# Macaca mulatta ELKS/RAB6-interacting/CAST family member 2 (ERC2)

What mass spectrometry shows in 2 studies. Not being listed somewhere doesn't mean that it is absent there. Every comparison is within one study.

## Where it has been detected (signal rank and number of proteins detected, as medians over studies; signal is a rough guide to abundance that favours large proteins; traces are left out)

  femoral artery — no. 280 of 3500 (1 study)
  fallopian tube — no. 610 of 6400 (1 study)
  supramarginal gyrus — no. 1200 of 6200 (1 study)
  frontal pole — no. 1300 of 6000 (1 study)
  femoral vein — no. 1000 of 3300 (1 study)
  superior temporal gyrus — no. 1400 of 6000 (1 study)
  hippocampus — no. 1500 of 5800 (1 study)
  duodenum — no. 3200 of 5900 (1 study)
  hypothalamus — no. 3400 of 6100 (1 study)

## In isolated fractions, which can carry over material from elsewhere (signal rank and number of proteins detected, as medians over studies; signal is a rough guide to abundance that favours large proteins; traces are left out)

  prefrontal cortex, heat-stable fraction — no. 280 of 1200 (1 study)

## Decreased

  elderly (23-27 years) vs juvenile (3 years), in supramarginal gyrus of the brain of female rhesus macaques: 1.5-fold (n=4)